**Ache Acetylcholinesterase in Mus musculus**

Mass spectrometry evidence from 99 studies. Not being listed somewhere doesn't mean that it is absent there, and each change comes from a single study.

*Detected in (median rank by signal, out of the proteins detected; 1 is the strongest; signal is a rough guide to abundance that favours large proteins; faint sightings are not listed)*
* cerebrospinal fluid	rank 310 of 1500 (6 studies, 250 to 380)
* nucleus accumbens	rank 1100 of 3600 (2 studies)
* striatum	rank 1600 of 5200 (8 studies, middle half 1200 to 2000)
* cortex	rank 2000 of 5400 (2 studies)
* gastrocnemius muscle	rank 1900 of 4300 (2 studies)
* retina	rank 2300 of 6100 (5 studies, 2000 to 2900)
* blood plasma	rank 1500 of 2400 (1 study)
* blood myeloid cells	rank 2600 of 6000 (1 study)
* cortical thymic epithelial cells	rank 1900 of 2900 (1 study)
* brain	rank 2700 of 5900 (30 studies, middle half 2300 to 3300)
* thalamus	rank 3400 of 8800 (1 study)
* spinal cord	rank 2200 of 3500 (3 studies, 2000 to 2200)
* calvaria	rank 2500 of 4600 (1 study)
* cerebral cortex	rank 3200 of 6900 (4 studies, 2000 to 4300)
* hippocampus	rank 3100 of 5400 (18 studies, middle half 2600 to 3400)
* frontal cortex	rank 3300 of 5400 (2 studies, 2700 to 3900)
* hypothalamus	rank 3700 of 6700 (4 studies, 3000 to 4100)
* sciatic nerve	rank 4000 of 7100 (2 studies, 3700 to 4300)
* stomach	rank 4200 of 7100 (1 study)
* cerebellum	rank 3800 of 5500 (1 study)
* dorsal root ganglion	rank 4900 of 8800 (2 studies, 4400 to 5500)
* glomerulus	rank 4600 of 7400 (2 studies, 3600 to 5600)
* kidney	rank 4900 of 8200 (2 studies, 3700 to 6200)
* prefrontal cortex	rank 4400 of 6400 (1 study)
* kidney glomerulus	rank 5400 of 8800 (1 study)
* bone marrow	rank 5100 of 7600 (2 studies, 4300 to 5900)
* liver	rank 6200 of 11000 (1 study)
* glomeruli	rank 6200 of 9700 (1 study)

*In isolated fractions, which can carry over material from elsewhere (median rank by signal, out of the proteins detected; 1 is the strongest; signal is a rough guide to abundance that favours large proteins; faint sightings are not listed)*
* striatum synaptosomes, synaptosomes	rank 570 of 2500 (1 study)
* striatum, synaptosomes	rank 1800 of 7800 (1 study)

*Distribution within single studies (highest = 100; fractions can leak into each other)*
* brain 100, kidney 40, liver 30
* brain 100, kidney 28, liver 28
* brain 100, stomach 56, bone marrow 47, large intestine 29, down to skeletal muscle 28
* dorsal spinal cord 100, dorsal root ganglion 48, sciatic nerve 24
* striatum 100, olfactory bulb 77, tectum 76, frontal cortex 69, down to cerebellum 40

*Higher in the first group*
* brain of C57BL/6J mice | 4 weeks vs 1 week of age | 2.2x (n=9)
* synaptic membrane fraction from striatum of mice | glutamatergic neuron-specific Fbxo7 knockout vs wild type | 1.6x (n=3)

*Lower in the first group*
* cerebrospinal fluid of mice | 18 months vs 3 months of age, A30P transgenic | 1.6x (n=6)
* sciatic nerve of 4-week-old female mice | spared nerve injury vs sham surgery, 7 days after | quantified only in female 4w sham d7 (n=6)
* sciatic nerve of 4-week-old female mice | spared nerve injury vs sham surgery, 14 days after | quantified only in female 4w sham d14 (n=5)
* sciatic nerve of 4-week-old male mice | spared nerve injury vs sham surgery, 14 days after | quantified only in male 4w sham d14 (n=6)

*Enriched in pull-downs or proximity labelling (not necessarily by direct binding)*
* biotin-phenol proximity-labeled streptavidin pull-downs from AAV-infected primary mouse cortical neurons | APEX2-CDK3 proximity labeling vs control AAV | quantified only in APEX2-CDK3 (n=3)

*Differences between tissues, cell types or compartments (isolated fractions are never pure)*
* Mus musculus | isolated brain endothelial cells vs full brain tissue | quantified only in Full brain (n=4)
* Mus musculus | dorsal spinal cord vs dorsal root ganglia | 2.1x higher (n=6)
* Mus musculus | kidney vs brain | 2.6x lower (n=2)
* Mus musculus | kidney vs brain | 3.6x lower (n=2)
* Mus musculus | liver vs brain | 3.3x lower (n=2)
* Mus musculus | liver vs brain | 3.6x lower (n=2)